Title: Central carbon and energy metabolites in human small airway epithelial cells six hours after metapneumovirus infection

Primary human small airway epithelial cells were briefly deprived of growth factors and then infected with human metapneumovirus at a multiplicity of infection of 3, and their metabolites were collected six hours later. Human metapneumovirus is a respiratory RNA virus of the pneumovirus family. Like other viruses, it depends on host energy and biosynthetic metabolism for its replication.

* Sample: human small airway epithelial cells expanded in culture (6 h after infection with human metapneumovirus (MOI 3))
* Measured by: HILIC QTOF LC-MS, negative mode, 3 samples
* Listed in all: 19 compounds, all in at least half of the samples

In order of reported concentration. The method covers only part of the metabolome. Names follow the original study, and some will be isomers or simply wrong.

rank	metabolite
1	ATP
2	AMP
3	Fructose 1,6-bisphosphate
4	ADP
5	Malic acid
6	Citric acid or Isocitric acid
7	NAD+
8	Hexose phosphate
9	Erythrose 4-phosphate
10	NADPH
11	Sedoheptulose 7-phosphate
12	Pentose phosphate
13	6-Phosphogluconic acid
14	2-Phosphoglyceric acid or 3-Phosphoglyceric acid
15	Phosphoenolpyruvic acid
16	NADP+
17	NADH
18	Acetyl-CoA
19	FAD

This targeted panel covers adenine nucleotides, glycolytic and pentose phosphate intermediates, TCA cycle acids and redox cofactors. ATP dominates, followed by AMP, fructose 1,6-bisphosphate, ADP, malate and citrate/isocitrate. Six hours is early in the viral replication cycle, so these cells may still be close to their uninfected metabolic state.